krt12 – Krt12 protein in Xenopus tropicalis

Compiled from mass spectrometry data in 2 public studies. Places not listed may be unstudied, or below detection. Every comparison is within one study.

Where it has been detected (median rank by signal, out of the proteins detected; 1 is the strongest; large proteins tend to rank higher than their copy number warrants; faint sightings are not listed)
toe tip — #1100 of 2300 (1 study)

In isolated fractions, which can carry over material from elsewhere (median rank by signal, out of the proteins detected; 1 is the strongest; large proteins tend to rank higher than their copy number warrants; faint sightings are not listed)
skin, stratum corneum — #100 of 1200 (1 study)

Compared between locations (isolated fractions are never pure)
Xenopus tropicalis; clawless outer toe tips vs back skin: 5x higher (n=3)